== Uncharacterized protein (COX7A2) in Gallus gallus ==

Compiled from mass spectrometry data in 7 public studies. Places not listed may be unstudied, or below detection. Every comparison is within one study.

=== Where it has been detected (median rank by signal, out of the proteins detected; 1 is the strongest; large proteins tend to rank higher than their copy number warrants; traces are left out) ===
- midbrain  rank 360 of 5800 (1 study)
- liver  rank 560 of 5300 (1 study)
- brain  rank 760 of 6300 (1 study)
- DT40 cells  rank 1700 of 5100 (2 studies, 1500 to 1900)
- chondrogenic micromass culture  rank 2800 of 5900 (1 study)

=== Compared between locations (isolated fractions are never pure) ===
- Gallus gallus embryo cells | migrasomes (trypsin) vs cell body | 3-fold higher (n=2)